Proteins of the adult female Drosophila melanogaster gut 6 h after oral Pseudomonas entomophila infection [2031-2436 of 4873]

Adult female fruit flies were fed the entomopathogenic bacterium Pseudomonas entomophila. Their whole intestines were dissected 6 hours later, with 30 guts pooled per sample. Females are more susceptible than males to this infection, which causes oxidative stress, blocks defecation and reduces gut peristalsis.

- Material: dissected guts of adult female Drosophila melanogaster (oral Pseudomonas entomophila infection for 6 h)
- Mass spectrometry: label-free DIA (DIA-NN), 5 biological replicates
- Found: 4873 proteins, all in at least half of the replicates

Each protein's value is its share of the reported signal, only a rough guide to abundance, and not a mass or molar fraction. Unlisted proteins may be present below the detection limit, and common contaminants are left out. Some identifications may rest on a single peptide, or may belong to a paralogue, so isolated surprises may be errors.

- Dmel\CG17691 (2-oxoisovalerate dehydrogenase subunit beta, mitochondrial); 53 ppm
- sds22 (GH07711p); 53 ppm
- Der-2 (Derlin); 53 ppm
- fax (Failed axon connections); 53 ppm
- Dmel\CG8507 (LD29322p); 53 ppm
- Flo2 (Flotillin-2); 53 ppm
- Cdep (Moesin/ezrin/radixin homolog 1); 53 ppm
- PIG-U (LD37974p); 53 ppm
- Mybbp1A (Myb-binding protein 1A); 53 ppm
- cg12288 (RRM domain-containing protein); 53 ppm
- hebe (GH10642p); 53 ppm
- thiG (Thiazole synthase) from Pseudomonas entomophila; 53 ppm
- Myo10A (Myosin 10A, isoform D); 53 ppm, found in 3 of 5
- CG5033 (Ribosome biogenesis protein BOP1 homolog); 52 ppm
- CG2159 (GH16843p); 52 ppm
- Ktl (GH08630p); 52 ppm
- Baldspot (Very long chain fatty acid elongase 6); 52 ppm
- Tcs3 (Probable tRNA N6-adenosine threonylcarbamoyltransferase); 52 ppm
- Hsc70-1 (Heat shock 70 kDa protein cognate 1); 52 ppm
- Fitm2 (Acyl-coenzyme A diphosphatase FITM2); 52 ppm
- Uba2 (SUMO-activating enzyme subunit); 52 ppm
- Elp6 (Elongator complex protein 6); 52 ppm
- CG6659 (C-mannosyltransferase dpy-19 homolog); 52 ppm
- mora (Cysteine and histidine-rich domain-containing protein morgana); 52 ppm
- Fkbp14 (Peptidylprolyl isomerase); 52 ppm
- gh06087 (Uncharacterized protein, isoform A); 52 ppm
- SPE (Spaetzle-processing enzyme); 52 ppm
- Dmel\CG12910 (Glycosyltransferase family 92 protein); 52 ppm
- mthl14 (Probable G-protein coupled receptor Mth-like 14); 52 ppm
- sals (Sarcomere length short, isoform B); 52 ppm
- Pym (Partner of Y14 and mago); 52 ppm
- SelT (Thioredoxin reductase-like selenoprotein T homolog CG3887); 52 ppm
- ProtA (Protamine A, isoform A); 52 ppm, found in 4 of 5
- Dmel\CG12868 (IP04230p); 52 ppm
- Nha1 (Na[+]/H[+] hydrogen antiporter 1, isoform A); 52 ppm
- Lamp1 (Lysosome-associated membrane glycoprotein 5); 51 ppm
- Usp10 (Ubiquitinyl hydrolase 1); 51 ppm
- Eb1 (Eb1, isoform F); 51 ppm
- CG1307 (Probable peptidyl-tRNA hydrolase 2); 51 ppm
- CSN3 (COP9 signalosome complex subunit 3); 51 ppm
- Dmel\CG1774 (GH08048p); 51 ppm
- Flo1 (Flotillin-1); 51 ppm
- bif (Bifocal, isoform F); 51 ppm
- r (Multifunctional protein r); 51 ppm
- PPO2 (Phenoloxidase 2); 51 ppm
- Chchd3 (Coiled-coil-helix-coiled-coil-helix domain containing 3); 51 ppm
- Scp1 (GH15296p); 51 ppm
- Dmel\CG6465 (N-acyl-aliphatic-L-amino acid amidohydrolase); 51 ppm
- mt:ND5 (NADH-ubiquinone oxidoreductase chain 5); 51 ppm
- Dmel\CG2519 (LD36006p); 51 ppm
- Dmel\CG15111 (Lysophosphatidylserine lipase ABHD12); 51 ppm
- Dmel\CG15117 (Beta-glucuronidase); 51 ppm
- Mco1 (FI03373p); 51 ppm
- Lnpk (Endoplasmic reticulum junction formation protein lunapark); 51 ppm
- Ugt37B1 (RE52038p); 51 ppm
- beg (Probable malonyl-CoA-acyl carrier protein transacylase, mitochondrial); 51 ppm
- ras (Inosine-5'-monophosphate dehydrogenase); 51 ppm
- eIF2Bepsilon (eIF-2B GDP-GTP exchange factor subunit epsilon); 51 ppm
- Rfk (Putative riboflavin kinase); 51 ppm, found in 4 of 5
- Dmel\CG12355 (Uncharacterized protein, isoform B); 51 ppm
- Mthfs (5-formyltetrahydrofolate cyclo-ligase); 50 ppm
- emb (Exportin-1); 50 ppm
- Dmel\CG12814 (Uncharacterized protein, isoform E); 50 ppm
- Dmel\CG2680 (RE47284p); 50 ppm
- Dmel\CG31436 (IP12392p); 50 ppm
- Spt-I (Serine palmitoyltransferase 1); 50 ppm
- BEST:LD29996 (GH21273p); 50 ppm
- Cyp4g1 (Cytochrome P450 4g1); 50 ppm, found in 4 of 5
- Ide (Insulin-degrading enzyme); 50 ppm
- leuS (Leucine--tRNA ligase) from Pseudomonas entomophila; 50 ppm
- Vps45 (Vacuolar protein sorting-associated protein 45); 50 ppm
- vnc (N-terminal amino-acid N(alpha)-acetyltransferase NatA); 50 ppm
- CG31035 (WD repeat-containing protein 44); 50 ppm
- mRpL36 (Ribosomal protein); 50 ppm
- Neb-cGP (Neb-cGP, isoform A); 50 ppm
- ClpP (ATP-dependent Clp protease proteolytic subunit); 50 ppm
- hisC (Histidinol-phosphate aminotransferase) from Pseudomonas entomophila; 50 ppm
- TpnC73F (Troponin C, isoform 3); 50 ppm
- rpmC (Large ribosomal subunit protein uL29) from Pseudomonas entomophila; 50 ppm
- Kdm5 (Lysine-specific demethylase 5); 50 ppm
- Dmel\CG1582 (Putative ATP-dependent RNA helicase DHX57); 50 ppm
- Egm (Complex I assembly factor Egm, mitochondrial); 50 ppm
- Nep5 (Neprilysin 5, isoform D); 50 ppm
- Dmel\CG15717 (CG15717-PA); 50 ppm
- wuho (tRNA (guanine-N(7)-)-methyltransferase non-catalytic subunit wuho); 50 ppm
- Agpat2 (1-acyl-sn-glycerol-3-phosphate acyltransferase); 50 ppm
- CG12466 (MIP01391p); 50 ppm
- spag (RNA polymerase II-associated protein 3); 50 ppm
- Dmel\CG6878 (Reactive oxygen species modulator 1); 50 ppm
- Pabp2 (Polyadenylate-binding protein 2); 49 ppm
- Hydr1 (Alpha/beta hydrolase 1, isoform A); 49 ppm
- Dmel\CG7054 (GH14779p); 49 ppm
- CC4 (LD36501p); 49 ppm
- Adgf-D (Adenosine deaminase); 49 ppm
- hzg (Phosphatase Herzog); 49 ppm
- ZnT63C (Zinc transporter 63C, isoform F); 49 ppm
- botv (Exostosin-3); 49 ppm
- CG6724 (Ribosome biogenesis protein WDR12 homolog); 49 ppm
- Fs(2)Ket (Importin subunit beta); 49 ppm
- axo (Axotactin); 49 ppm
- CG12604 (Uncharacterized protein, isoform D); 49 ppm
- zetaTry (Trypsin zeta); 49 ppm
- Dmel\CG9825 (Putative inorganic phosphate cotransporter); 49 ppm
- obe (Obelus); 49 ppm
- CG5969 (Vacuolar ATPase assembly integral membrane protein VMA21 homolog); 49 ppm
- pckA (Phosphoenolpyruvate carboxykinase (ATP)) from Pseudomonas entomophila; 49 ppm
- CNPYb (Canopy b); 49 ppm
- Prx6005 (Peroxiredoxin 6005); 49 ppm
- FBgn 33734 (LD23856p); 49 ppm
- EndoGI (Endonuclease G inhibitor, isoform A); 49 ppm
- mRpL17 (39S ribosomal protein L17, mitochondrial); 49 ppm
- Dmel\CG7702 (LP06937p); 49 ppm
- DNaseII (Deoxyribonuclease II); 49 ppm, found in 4 of 5
- Dd (CTD nuclear envelope phosphatase 1 homolog); 49 ppm
- Cse1 (Exportin-2); 49 ppm
- l(1)G0196 (Inositol hexakisphosphate and diphosphoinositol-pentakisphosphate kinase); 49 ppm
- ND-SGDH (NADH dehydrogenase [ubiquinone] 1 beta subcomplex subunit 5, mitochondrial); 49 ppm
- CG8858 (Proteasome-associated protein ECM29 homolog); 49 ppm
- Dmel\CG2233 (GH20802p); 48 ppm
- Grasp65 (Grasp65); 48 ppm
- mrva (Lysosomal dipeptide transporter MFSD1); 48 ppm
- CG15197 (LP13185p); 48 ppm
- nonA (Protein no-on-transient A); 48 ppm
- MICAL-like (LD45758p); 48 ppm
- mRpS22 (GH07821p); 48 ppm
- CG34242-RA (IP16893p); 48 ppm
- mal (Molybdenum cofactor sulfurase); 48 ppm
- CG32500 (NFU1 iron-sulfur cluster scaffold homolog, mitochondrial); 48 ppm
- Cyp12e1 (Probable cytochrome P450 12e1, mitochondrial); 48 ppm
- Dmel\CG42762 (Secreted protein); 48 ppm
- bur (GMP synthase (glutamine-hydrolyzing)); 48 ppm
- mnmG (tRNA uridine 5-carboxymethylaminomethyl modification enzyme MnmG) from Pseudomonas entomophila; 48 ppm
- by (Blistery, isoform A); 48 ppm
- Sf3b1 (Splicing factor 3b subunit 1, isoform A); 48 ppm
- lysS (Lysine--tRNA ligase) from Pseudomonas entomophila; 48 ppm
- CT22687 (FI17111p1); 48 ppm
- LRR (Leucine-rich repeat, isoform F); 48 ppm
- COX7B (RH19679p); 48 ppm
- CG5356 (U6 snRNA-associated Sm-like protein LSm4); 48 ppm
- Atg18a (WD repeat domain phosphoinositide-interacting protein 2); 48 ppm
- Vps24 (GH14561p); 48 ppm
- Pgm2a (Phosphoglucomutase 2a); 48 ppm
- CD98hc (Alpha-glucosidase); 48 ppm
- Ras64B (Ras-like protein 2); 48 ppm
- Ppox (Protoporphyrinogen oxidase); 48 ppm
- dnd (ADP-ribosylation factor-like protein 3); 48 ppm
- Slik (Sterile20-like kinase, isoform B); 48 ppm
- rg (Neurobeachin); 48 ppm
- Spn43Ab (FI01422p); 47 ppm
- Arpc5 (Actin-related protein 2/3 complex subunit 5); 47 ppm
- Polr1C (DNA-directed RNA polymerases I and III subunit RPAC1); 47 ppm
- Ciz1 (Ciz1 zinc finger protein, isoform A); 47 ppm
- clone (Large proline-rich protein BAG6); 47 ppm
- bcn92 (LYR motif-containing protein 4 homolog); 47 ppm
- pain (Transient receptor potential cation channel protein painless); 47 ppm
- Dmel\CG8237 (LD27256p); 47 ppm
- Npl4 (Nuclear protein localization protein 4 homolog); 47 ppm
- Dmel\CG8199 (2-oxoisovalerate dehydrogenase subunit alpha); 47 ppm
- Dmel\CG8560 (GH20109p); 47 ppm
- CG1161 (Uncharacterized protein CG1161); 46 ppm
- Dhdds (Alkyl transferase); 46 ppm
- CG43427 (Uncharacterized protein CG43427); 46 ppm
- Traf6 (GH01161p); 46 ppm, found in 3 of 5
- mRpL47 (Large ribosomal subunit protein uL29m); 46 ppm
- EP(2)2054 (RNA helicase); 46 ppm
- Dmel\CG9259 (IP12580p1); 46 ppm
- Acat2 (Uncharacterized protein); 46 ppm
- RpS15Ab (Small ribosomal subunit protein uS8B); 46 ppm
- Dmel\CG2063 (LP07727p); 46 ppm
- Obp99b (General odorant-binding protein 99b); 46 ppm
- cert (Ceramide transfer protein); 46 ppm
- Mayo (Mayo); 46 ppm
- Khc-73 (Kinesin heavy chain 73, isoform E); 46 ppm
- mRpL14 (60S ribosomal protein L23); 46 ppm
- Hsc70-2 (Heat shock 70 kDa protein cognate 2); 46 ppm
- Polr2A (DNA-directed RNA polymerase II subunit RPB1); 46 ppm
- Zip48C (CG13189 protein); 46 ppm
- Dmel\CG32195 (Uncharacterized protein, isoform A); 46 ppm
- GAA1 (Glycosylphosphatidylinositol anchor attachment 1); 46 ppm
- DENR (Density-regulated protein homolog); 46 ppm
- RIOK1 (Serine/threonine-protein kinase RIO1); 46 ppm
- Spg7 (Paraplegin, isoform A); 46 ppm
- Drat (Death resistor Adh domain containing target, isoform C); 46 ppm
- Strump (WASH complex subunit homolog 5); 46 ppm
- dod (Putative peptidyl-prolyl cis-trans isomerase dodo); 46 ppm
- clpP (ATP-dependent Clp protease proteolytic subunit) from Pseudomonas entomophila; 46 ppm
- alph (Alphabet, isoform E); 45 ppm
- Cyp6t1 (Probable cytochrome P450 6t1); 45 ppm
- cin (Molybdenum cofactor synthesis protein cinnamon); 45 ppm
- dia (Protein diaphanous); 45 ppm
- Hmgs (Hydroxymethylglutaryl-CoA synthase); 45 ppm
- Dmel\CG18327 (Uncharacterized protein, isoform A); 45 ppm
- ubl (Ubiquitin-like protein 5); 45 ppm
- Dmel\CG6567 (Palmitoyl-protein hydrolase); 45 ppm
- Nt5a (5'-nucleotidase domain-containing protein 1); 45 ppm
- Sfxn2 (Sideroflexin-2); 45 ppm
- Acbp7 (LD25952p); 45 ppm
- EMC10 (ER membrane protein complex subunit 10); 45 ppm
- Src42A (Tyrosine-protein kinase Src42A); 45 ppm
- Spt5 (Transcription elongation factor SPT5); 45 ppm
- Nepl15 (FI07649p); 45 ppm
- Pfdn6 (Probable prefoldin subunit 6); 45 ppm
- woc (Without children, isoform B); 45 ppm
- hisS (Histidine--tRNA ligase) from Pseudomonas entomophila; 45 ppm
- LManI (Alpha-mannosidase); 45 ppm
- Lsm12a (LSM12 homolog A); 45 ppm
- Obp99a (General odorant-binding protein 99a); 45 ppm, found in 4 of 5
- MAN1 (Inner nuclear membrane protein Man1); 45 ppm
- CG1598 (ATPase ASNA1 homolog); 45 ppm
- comt/Nsf2 (Vesicle-fusing ATPase 1); 45 ppm
- Mal-A4 (Alpha-glucosidase); 45 ppm
- Crag (DENN domain-containing protein Crag); 44 ppm
- atpF (ATP synthase subunit b) from Pseudomonas entomophila; 44 ppm
- Dmel\CG12935 (LD08826p); 44 ppm
- RhoGAP18B (Rho GTPase activating protein at 18B, isoform C); 44 ppm
- Cpsf6 (Cleavage and polyadenylation specificity factor subunit 6); 44 ppm
- Dmel\CG17168 (RE68879p); 44 ppm
- DnaJ-1 (DnaJ protein homolog 1); 44 ppm
- PIG-T (Phosphatidylinositol glycan anchor biosynthesis class T); 44 ppm
- drk (Growth factor receptor-bound protein 2); 44 ppm
- scat (Vacuolar protein sorting-associated protein 54); 44 ppm
- anon-WO0172774.138 (GM09977p); 44 ppm
- GstE13 (Glutathione S transferase E13, isoform A); 44 ppm
- Dmel\CG42336 (Uncharacterized protein, isoform D); 44 ppm
- Pus7 (Pseudouridylate synthase 7 homolog); 44 ppm
- Dmel\CG15715 (Zinc finger protein 706); 44 ppm
- MAP1A (Methionine aminopeptidase); 44 ppm
- Dref (DNA replication-related element factor, isoform A); 44 ppm
- slf (HL04814p); 44 ppm
- Dmel\CG13315 (GEO09635p1); 44 ppm
- mRpS25 (Small ribosomal subunit protein mS25); 44 ppm
- Gnpat (Dihydroxyacetone phosphate acyltransferase, isoform C); 44 ppm
- Brr2 (U5 small nuclear ribonucleoprotein 200 kDa helicase); 44 ppm
- CG14621 (Solute carrier family 35 member E1 homolog); 44 ppm, found in 4 of 5
- CG15684 (Oxysterol-binding protein); 44 ppm
- Tsr1 (Pre-rRNA-processing protein TSR1 homolog); 44 ppm
- lva (Protein lava lamp); 44 ppm
- Sf3b3 (Splicing factor 3B subunit 3); 44 ppm
- glmU (Bifunctional protein GlmU) from Pseudomonas entomophila; 44 ppm
- Npc2h (GEO08227p1); 44 ppm
- Arl1 (ADP-ribosylation factor-like protein 1); 44 ppm
- Rat1 (5'-3' exoribonuclease 2 homolog); 43 ppm
- PGRP-SC2 (Peptidoglycan-recognition protein SC2); 43 ppm
- Acph-1 (Acid phosphatase 1, isoform B); 43 ppm
- Cyp4ac1 (Probable cytochrome P450 4ac1); 43 ppm
- Prp3 (Precursor RNA processing 3, isoform A); 43 ppm
- RhoGAP68F (Rho GTPase-activating protein 68F); 43 ppm
- SP108 (FI06405p); 43 ppm
- EG:8D8.3 (EG:8D8.3 protein); 43 ppm
- Arts (Artemis, isoform B); 43 ppm
- Srp9 (Signal recognition particle 9 kDa protein); 43 ppm
- scrib (Protein lap4); 43 ppm
- indra (Zinc finger protein indra); 43 ppm
- TpnC25D (GEO07854p1); 43 ppm
- Sil1 (Nucleotide exchange factor Sil1); 43 ppm
- opgG (Glucans biosynthesis protein G) from Pseudomonas entomophila; 43 ppm
- Adck5 (AarF domain containing kinase 5, isoform A); 43 ppm
- CG32920 (RE23139p1); 43 ppm
- Ero1L (Ero1-like protein); 43 ppm
- Dmel\CG8187 (LD35843p); 43 ppm
- PlexA (Plexin A, isoform A); 43 ppm
- NLaz (Neural lazarillo, isoform B); 43 ppm
- Dmel\CG8545 (LD11307p); 43 ppm
- dre4 (FACT complex subunit spt16); 43 ppm
- Dmel\CG6733 (N-acyl-aliphatic-L-amino acid amidohydrolase); 43 ppm
- Dmel\CG10660 (RE46702p); 43 ppm
- carboxypeptidase b1 (RE13502p); 43 ppm
- PSEEN3024 (UPF0145 protein PSEEN3024) from Pseudomonas entomophila; 43 ppm
- Dmel\CG31102 (Uncharacterized protein, isoform B); 43 ppm
- Dmel\CG5767 (DUF725 domain-containing protein); 43 ppm
- Dmel\CG8323 (RE38146p); 43 ppm
- PPP4R2r (Serine/threonine-protein phosphatase 4 regulatory subunit 2); 43 ppm
- GLS (Glutaminase); 43 ppm
- Dmel\CG4806 (LD27920p); 43 ppm
- Ip259 (Ribosome biogenesis protein NSA2 homolog); 43 ppm
- Dmel\CG9084 (Phospholipid scramblase); 42 ppm
- Dmel\CG12746 (RE23632p); 42 ppm
- Exo84 (Exocyst complex component 8); 42 ppm
- CG6183 (GH09427p); 42 ppm
- hfp (Poly(U)-binding-splicing factor hfp); 42 ppm
- CG3817 (RRP15-like protein); 42 ppm
- Bet3 (Trafficking protein particle complex subunit); 42 ppm
- Prp8 (Pre-mRNA processing factor 8); 42 ppm
- CG5340 (LD12611p); 42 ppm
- CG5240 (Peptidase S1 domain-containing protein); 42 ppm
- faf (Probable ubiquitin carboxyl-terminal hydrolase FAF); 42 ppm
- Mul1 (Mitochondrial E3 ubiquitin protein ligase 1); 42 ppm
- drn (Doctor no, isoform B); 42 ppm
- Cpr64Ab (Cuticular protein 64Ab); 42 ppm
- Nadsyn (Glutamine-dependent NAD(+) synthetase); 42 ppm
- Jhbp14 (BcDNA.GH05536); 42 ppm
- sky (GTPase-activating protein skywalker); 42 ppm
- Zpr1 (Zinc finger protein ZPR1); 42 ppm
- Cln3 (Battenin); 42 ppm
- mtgo (Miles to go, isoform E); 42 ppm
- Smvt (FI02923p); 42 ppm
- Dmel\CG11858 (Peptidyl-prolyl cis-trans isomerase); 42 ppm
- Rfc37 (Replication factor C subunit 2); 42 ppm
- Cyp9c1 (Cytochrome P450 9c1); 42 ppm
- Dmel\CG18745 (LP01847p); 42 ppm
- Ns1 (Guanine nucleotide-binding protein-like 3 homolog); 42 ppm
- Nubp2 (Cytosolic Fe-S cluster assembly factor Nubp2 homolog); 42 ppm
- TotA (Protein Turandot A); 42 ppm
- CT10168 (GH05102p); 42 ppm
- ppan (Protein Peter pan); 42 ppm
- Dmel\CG12279 (Sulfurtransferase); 42 ppm
- Atg5 (Autophagy protein 5); 42 ppm
- Pfdn5 (Probable prefoldin subunit 5); 42 ppm
- Gdap1 (Gdap1, isoform A); 41 ppm
- Srrm1 (Serine/arginine repetitive matrix protein 1); 41 ppm
- Snap24 (Synaptosomal-associated protein); 41 ppm
- Cyp4d8 (Cytochrome P450 4d8); 41 ppm
- Dmel\CG5381 (Uncharacterized protein, isoform A); 41 ppm
- mbc (Myoblast city, isoform B); 41 ppm
- Edem2 (alpha-1,2-Mannosidase); 41 ppm
- Slh (Protein sly1 homolog); 41 ppm
- Dmel\CG34176 (Uncharacterized protein); 41 ppm
- CG11005 (LD44221p); 41 ppm
- Dmel\CG4593 (Coiled-coil domain-containing protein 25); 41 ppm
- Dmel\CG34325 (MIP06432p1); 41 ppm
- CG2396 (FI03455p); 41 ppm
- accD (Acetyl-coenzyme A carboxylase carboxyl transferase subunit beta) from Pseudomonas entomophila; 41 ppm
- Dmel\CG15533 (Sphingomyelin phosphodiesterase); 41 ppm
- GABA-B-R2 (Metabotropic GABA-B receptor subtype 2, isoform C); 41 ppm
- Dmel\CG5001 (FI02090p); 41 ppm
- Nedd4 (E3 ubiquitin-protein ligase Nedd-4); 41 ppm
- Polr1F (RNA polymerase I subunit F); 41 ppm
- Daao2 (D-amino acid oxidase 2, isoform A); 41 ppm
- shg (DE-cadherin); 41 ppm
- Syx7 (LD23667p); 41 ppm
- Tcs6 (L antigen family member 3); 41 ppm
- CG1218 (Histone PARylation factor 1-like); 41 ppm
- Pez (Pez, isoform A); 40 ppm
- CAH2 (Carbonic anhydrase 2, isoform A); 40 ppm
- fand (Pre-mRNA-splicing factor syf1 homolog); 40 ppm
- Rab8 (LD44762p); 40 ppm
- Catsup (Protein catecholamines up); 40 ppm, found in 3 of 5
- AGO1 (Argonaute-1, isoform A); 40 ppm
- ERp44 (Endoplasmic reticulum protein 44, isoform A); 40 ppm
- Taz (Tafazzin); 40 ppm
- Roe1 (GrpE protein homolog, mitochondrial); 40 ppm
- KCNQ (KCNQ potassium channel, isoform F); 40 ppm
- Dmel\CG14985 (FI11682p); 40 ppm
- mRpS29 (Small ribosomal subunit protein mS29); 40 ppm
- mRpL27 (Mitochondrial ribosomal protein L27, isoform A); 40 ppm
- Dis3 (Dis3, isoform A); 40 ppm
- TrpRS-m (Tryptophan--tRNA ligase); 40 ppm
- Jon25Bii (Jonah 25Bii, isoform A); 40 ppm
- Dmel\CG33635 (Vesicle transport protein); 40 ppm
- PAPLA1 (LD21067p); 40 ppm
- Ugt37A1 (UDP-glycosyltransferase family 37 member A1); 40 ppm
- Ubr1 (E3 ubiquitin-protein ligase UBR1); 40 ppm
- SMAP (FI20236p1); 40 ppm
- nadE (NH(3)-dependent NAD(+) synthetase) from Pseudomonas entomophila; 40 ppm
- Dmel\CG3719 (EG:132E8.3 protein); 40 ppm
- Dmel\CG10333 (RNA helicase); 40 ppm
- Qsox1 (Sulfhydryl oxidase); 40 ppm
- dl (Embryonic polarity protein dorsal); 40 ppm
- AsnRS-m (Asparagine--tRNA ligase); 40 ppm
- Fam114A (FI01459p); 40 ppm
- Dmel\CG11414 (RING-type E3 ubiquitin transferase); 40 ppm
- Acsx1L (Acyl-CoA synthetase X1 L); 40 ppm
- Jon25Biii (Jonah 25Biii); 40 ppm
- Cdlc2/ctp (Dynein light chain 2, cytoplasmic); 40 ppm
- Pdk ([Pyruvate dehydrogenase (acetyl-transferring)] kinase, mitochondrial); 40 ppm
- pit (Probable ATP-dependent RNA helicase pitchoune); 40 ppm
- CG8446-RE (FI15274p1); 40 ppm
- mRpS35 (LD06441p); 40 ppm
- Trabd (RE12073p); 40 ppm
- BcDNA:RE63412 (E2 ubiquitin-conjugating enzyme); 40 ppm
- Dmel\CG14606 (Uncharacterized protein, isoform C); 40 ppm
- Dmel\CG4839 (cGMP-dependent protein kinase); 40 ppm
- Dmel\CG18178 (GH03795p); 40 ppm
- Plc21C (1-phosphatidylinositol 4,5-bisphosphate phosphodiesterase classes I and II); 40 ppm
- Dmel\CG10973 (LD28549p); 40 ppm
- Dmel\CG6766 (Endoplasmic reticulum lectin 1); 39 ppm
- tud (Protein tudor); 39 ppm
- Pus1 (Pseudouridine synthase 1, isoform B); 39 ppm
- Tim8 (Mitochondrial import inner membrane translocase subunit Tim8); 39 ppm, found in 4 of 5
- Inx7 (Innexin inx7); 39 ppm
- out (BcDNA.LD28120); 39 ppm
- Sptr (Sepiapterin reductase); 39 ppm
- Dmel\CG5567 (FI11325p); 39 ppm
- Dmel\CG7632 (SD17025p); 39 ppm
- CG4646 (UPF0587 protein CG4646); 39 ppm
- Dgat2 (Acyltransferase); 39 ppm
- Rab35 (LD21953p); 39 ppm
- Sf3b2 (LD45152p); 39 ppm
- CG4968 (Ubiquitin thioesterase otubain-like); 39 ppm
- SF1 (Branchpoint-bridging protein); 39 ppm
- pgi (Glucose-6-phosphate isomerase) from Pseudomonas entomophila; 39 ppm
- Acer (Angiotensin-converting enzyme-related protein); 39 ppm
- dhd (Thioredoxin-1); 39 ppm
- eIF2Bbeta (EG:100G10.3 protein); 39 ppm
- krz (Kurtz arrestin); 39 ppm
- Tailor (Terminal uridylyltransferase Tailor); 39 ppm
- ubiE (Ubiquinone/menaquinone biosynthesis C-methyltransferase UbiE) from Pseudomonas entomophila; 39 ppm
- 10737 (Uncharacterized protein, isoform T); 38 ppm
- mRpS7 (Small ribosomal subunit protein uS7m); 38 ppm
- Dmel\CG6937 (RRM domain-containing protein); 38 ppm
- Dmel\CG14411 (FI17948p1); 38 ppm
- CG9588 (26S proteasome non-ATPase regulatory subunit 9); 38 ppm
- U3-55K (LD17611p); 38 ppm
- CG5021 (Uncharacterized Golgi apparatus membrane protein-like protein CG5021); 38 ppm
- Idgf2 (Chitinase-like protein Idgf2); 38 ppm
- Dmel\CG8064 (GH01043p); 38 ppm